CTHT_0064890, Uncharacterized protein, Chaetomium thermophilum

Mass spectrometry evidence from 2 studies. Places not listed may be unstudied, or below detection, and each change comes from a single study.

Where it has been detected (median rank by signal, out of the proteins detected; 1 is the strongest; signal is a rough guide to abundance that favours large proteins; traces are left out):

- cultured cells | #1600 of 5000 (1 study)

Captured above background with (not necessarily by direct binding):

- SND3-TwinStrep/CCDC47-FLAG pull-down vs wild-type control pull-down, in anti-FLAG pull-downs from Chaetomium thermophilum membranes: quantified only in SND3/CCDC47 IP (n=4)
- SND3-TwinStrep/CCDC47-FLAG pull-down vs wild-type control pull-down, both in the ribosome-pellet fraction, in ribosome-pellet fraction of anti-FLAG pull-downs from Chaetomium thermophilum membranes: quantified only in SND3/CCDC47 pellet (n=4)